Strada – STE20-related kinase adapter protein alpha, Mus musculus

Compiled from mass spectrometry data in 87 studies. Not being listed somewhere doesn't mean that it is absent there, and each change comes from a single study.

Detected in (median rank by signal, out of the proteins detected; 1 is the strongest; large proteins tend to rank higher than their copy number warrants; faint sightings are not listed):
round spermatids [rank 2100 of 6100 (2 studies, 1900 to 2200)]
testis [rank 2300 of 7200 (4 studies, 1900 to 4200)]
thoracic aorta [rank 3200 of 7900 (1 study)]
Th2 cells [rank 3100 of 7100 (1 study)]
MIN6 cells [rank 3500 of 8300 (1 study)]
hippocampus [rank 3500 of 6600 (10 studies, middle half 3100 to 3900)]
thalamus [rank 4100 of 8800 (1 study)]
brain [rank 3600 of 6700 (16 studies, middle half 3400 to 3700)]
cerebellum [rank 3400 of 6000 (4 studies, 1900 to 3700)]
cerebral cortex [rank 3700 of 7000 (4 studies, 3300 to 4000)]
pancreas [rank 4000 of 7900 (1 study)]
midbrain [rank 3300 of 5100 (1 study)]
IMG microglial cells [rank 4100 of 8100 (1 study)]
immortalized macrophages [rank 3400 of 4900 (1 study)]
blood myeloid cells [rank 3800 of 6000 (1 study)]
blood progenitor cells [rank 4400 of 8300 (1 study)]
striatum [rank 4100 of 7200 (4 studies, 3100 to 5300)]
spermatogonia [rank 4200 of 7300 (1 study)]
lung [rank 4800 of 9400 (2 studies, 3500 to 6100)]
pancreatic islets [rank 4700 of 8500 (2 studies, 3500 to 5900)]
bone marrow inflammatory monocytes [rank 4200 of 6700 (1 study)]
spermatocytes [rank 4300 of 7000 (1 study)]
prefrontal cortex [rank 4100 of 6200 (1 study)]
embryonic stem cells [rank 4400 of 7200 (3 studies, 4200 to 5100)]
T cells [rank 4500 of 7400 (1 study)]
embryonic fibroblasts [rank 5000 of 8800 (3 studies, 3800 to 5900)]
kidney [rank 5500 of 11000 (1 study)]
liver [rank 5500 of 11000 (1 study)]
cortical neurons [rank 4600 of 6900 (1 study)]
dorsal root ganglion [rank 5200 of 8800 (2 studies, 4500 to 5800)]
C2C12 cells [rank 4700 of 7200 (1 study)]
subcutaneous adipose tissue [rank 5200 of 8700 (1 study)]
hippocampal neurons [rank 5000 of 8000 (1 study)]
B16-F10 cells [rank 4800 of 7400 (1 study)]
primary neurons [rank 5400 of 9200 (1 study)]
visceral adipose tissue [rank 5400 of 8700 (1 study)]
neuroblastoma tumor [rank 5300 of 8200 (2 studies, 4400 to 6100)]
CD8+ T cells [rank 5100 of 7700 (3 studies, 4300 to 5400)]
spinal cord stem cell cultures [rank 5400 of 7700 (1 study)]
glomeruli [rank 6200 of 9700 (1 study)]
spinal cord macrophages [rank 5800 of 8400 (1 study)]

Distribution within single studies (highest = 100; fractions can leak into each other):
blastocyst 100, morula 42
brain 100, kidney 55, liver 54
dorsal spinal cord 100, dorsal root ganglion 46, paw skin 34, sciatic nerve 18

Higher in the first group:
LPS + IL-4 stimulation vs naive, in primary B cells from mouse lymph nodes, activated in culture: 4.2x (n=3)
CD3/CD28 stimulation for 48 h vs not stimulated, Foxk1 knockout, in CD8+ T cells from wild-type mice: 2.7x (n=4)
7-nitroindazole vs untreated, in Cntnap2 knockout, in cerebral cortex of 6-week-old male mice: 1.8x (n=4)
early diplotene vs late pachytene spermatocytes, in sorted male germ cells from mouse testis: 1.7x (n=3)

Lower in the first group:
CYLD-deficient vs wild-type, day 3 of reprogramming, in mouse embryonic fibroblasts and early iPSC colonies during reprogramming with Yamanaka factors: 1.7x (n=3)
CYLD-deficient vs wild-type, day 4 of reprogramming, in mouse embryonic fibroblasts and early iPSC colonies during reprogramming with Yamanaka factors: 1.9x (n=3)
LPS (6 h) vs untreated, in MARCKS knockout cells, in immortalized mouse macrophages with CRISPR MARCKS knockout: 2x (n=3)
LPS (24 h) vs untreated, in MARCKS knockout cells, in immortalized mouse macrophages with CRISPR MARCKS knockout: 2.3x (n=3)
APP NL-G-F knock-in vs wild type, 12 months old, in CD11b-positive microglia isolated from cerebrum of mice: 1.9x (n=3)
NHWD870 (4 mg/kg, 3 weeks) vs untreated, in testis of six-week-old male C57 mice: 1.3x (n=3)

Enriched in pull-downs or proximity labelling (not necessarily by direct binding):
PSD-targeted TurboID vs no TurboID, in streptavidin pull-downs from somatosensory cortex of Tlx3-Cre mice (layer 5 IT neurons): quantified only in Tlx3 PSD (n=2)
PSD-targeted TurboID vs no TurboID, in streptavidin pull-downs from somatosensory cortex of Sim1-Cre mice (layer 5 PT neurons): quantified only in Sim1 PSD (n=2)

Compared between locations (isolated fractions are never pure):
dorsal spinal cord vs dorsal root ganglia, in Mus musculus: 2.2x higher (n=6)
kidney vs brain, in Mus musculus: 1.9x lower (n=2)
liver vs brain, in Mus musculus: 1.9x lower (n=2)

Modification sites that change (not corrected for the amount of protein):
S49 and/or S52 phosphorylation (Q3UUJ4): MEK inhibitor vs DMSO, in mouse Ba/F3 pro-B cells expressing JAK2 V617F: quantified only in DMSO (n=4)